SPG21 (Maspardin) in Bos taurus

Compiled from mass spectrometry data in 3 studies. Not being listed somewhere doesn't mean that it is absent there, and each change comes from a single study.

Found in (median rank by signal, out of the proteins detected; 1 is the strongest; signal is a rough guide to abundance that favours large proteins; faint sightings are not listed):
- embryo [no. 410 of 1700 (1 study)]
- 4-6 cell embryo [no. 550 of 1600 (1 study)]
- 8-12 cell embryo [no. 710 of 1600 (1 study)]

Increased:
- conventional differentiation medium vs undifferentiated myoblasts in myoblast medium [primary bovine myoblast lines derived from skeletal muscle and expanded in culture]: 2.1-fold (n=2)